Caenorhabditis elegans mat-1 (Cell division cycle protein 27 homolog)

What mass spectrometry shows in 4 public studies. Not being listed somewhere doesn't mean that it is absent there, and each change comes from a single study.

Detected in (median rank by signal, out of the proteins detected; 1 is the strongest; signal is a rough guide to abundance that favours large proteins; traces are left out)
- young adult  rank 2000 of 5400 (1 study)
- whole animal  rank 2900 of 6000 (1 study)

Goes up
- day 6 vs day 0, wild type, in insoluble protein aggregates from Caenorhabditis elegans: 2.3x (n=3)
- adult day 12 vs adult day 2, both control RNAi, in whole adult Caenorhabditis elegans worms fed E. coli HT115: 1.6x (n=5)
- cisplatin (300 ug/ml, 6 h) vs untreated, in sek-1 mutants, in 1-day-old adult Caenorhabditis elegans sek-1 mutant worms: 1.4x (n=4)